Danio rerio Surfeit locus protein 4 (surf4l)

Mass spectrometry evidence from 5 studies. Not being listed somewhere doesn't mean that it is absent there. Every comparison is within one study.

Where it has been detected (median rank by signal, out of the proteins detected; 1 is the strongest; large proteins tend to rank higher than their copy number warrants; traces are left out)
- PAC2 cells — #780 of 6400 (1 study)
- liver — #800 of 5200 (1 study)
- endothelial cells — #920 of 2000 (1 study)
- atrium — #3200 of 5300 (1 study)
- larval trunk — #3800 of 5700 (1 study)

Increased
- zebrafish PAC2 embryonic cell line cultured cells | day 28 (late stationary phase) vs day 4 (early exponential phase) | 1.6-fold (n=3)
- zebrafish PAC2 embryonic cell line cultured cells | day 18 (early stationary phase) vs day 7 (mid-exponential phase) | 1.6-fold (n=3)